M16C_associated domain-containing protein (PITRM1) in Macaca fascicularis

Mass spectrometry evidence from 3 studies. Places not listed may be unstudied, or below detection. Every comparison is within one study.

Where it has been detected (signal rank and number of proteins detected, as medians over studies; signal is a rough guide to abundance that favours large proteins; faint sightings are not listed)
  sperm  no. 200 of 1500 (1 study)
  cerebral cortex  no. 2000 of 5300 (1 study)
  spinal cord  no. 2400 of 5200 (1 study)
  liver  no. 2600 of 4300 (1 study)